== Mus musculus Leucine-rich repeat-containing protein 10 (Lrrc10) ==

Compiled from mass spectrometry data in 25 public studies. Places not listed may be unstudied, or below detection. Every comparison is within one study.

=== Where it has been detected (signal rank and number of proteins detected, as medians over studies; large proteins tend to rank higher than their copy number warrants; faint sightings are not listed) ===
right ventricle; #1500 of 4600 (3 studies, 1400 to 2200)
cardiomyocytes; #1900 of 5800 (2 studies, 1100 to 2700)
left ventricle; #1900 of 4800 (3 studies, 1500 to 2400)
heart left ventricle; #2100 of 5000 (3 studies, 1400 to 3500)
heart; #2300 of 4700 (15 studies, middle half 2200 to 2600)
cardiac outflow tract; #3700 of 6200 (1 study)